# PF3D7_1140200 – Histone chaperone domain-containing protein, Plasmodium falciparum

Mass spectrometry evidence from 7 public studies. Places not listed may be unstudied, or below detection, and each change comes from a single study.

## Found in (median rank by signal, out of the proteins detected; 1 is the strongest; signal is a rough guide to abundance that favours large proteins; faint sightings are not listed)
stage V gametocytes — no. 420 of 2300 (1 study)
cultured cells — no. 830 of 3800 (2 studies, 610 to 1100)
gametocytes — no. 920 of 4300 (1 study)
asexual blood stage (Plasmodium falciparum with Homo sapiens) — no. 1100 of 5900 (1 study)
cultured cells (Plasmodium falciparum with Homo sapiens) — no. 760 of 2500 (1 study)

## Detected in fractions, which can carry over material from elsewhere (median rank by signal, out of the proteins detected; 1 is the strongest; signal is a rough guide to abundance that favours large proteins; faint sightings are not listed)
gametocytes, 35-45% sucrose fraction — no. 200 of 1700 (1 study)
gametocytes, 45-60% sucrose fraction — no. 220 of 1700 (1 study)
gametocytes, 25-35% sucrose fraction — no. 270 of 1600 (1 study)

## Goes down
Plasmodium falciparum parasites in cultured human red blood cells, whole cell lysate | GID1 knockout vs wild type | 2x (n=5)
Plasmodium falciparum parasites in cultured human red blood cells, whole cell lysate | GID2 knockout vs wild type | 1.6x (n=5)
Plasmodium falciparum IGP2 gametocytes in cultured human red blood cells | DPL deletion vs wild type, day 12 | 2.9x (n=4)

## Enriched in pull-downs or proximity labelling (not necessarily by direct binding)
anti-FLAG pull-downs from stage V gametocytes of Plasmodium falciparum NF54/iGP2 | Pfs230-FLAG pull-down vs wild-type (untagged) pull-down | 2.4x (n=3)